**SMC6 (Structural maintenance of chromosomes 6) in Chlorocebus sabaeus**

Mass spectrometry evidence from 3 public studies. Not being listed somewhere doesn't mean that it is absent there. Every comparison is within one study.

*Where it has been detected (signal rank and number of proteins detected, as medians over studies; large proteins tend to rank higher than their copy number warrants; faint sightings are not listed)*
- COS-7 cells	no. 2400 of 7900 (1 study)
- Vero E6 cells	no. 2000 of 5100 (2 studies, 880 to 3100)
- Vero E6 cells (Chlorocebus sabaeus with Severe acute respiratory syndrome coronavirus 2)	no. 2100 of 5200 (2 studies, 940 to 3300)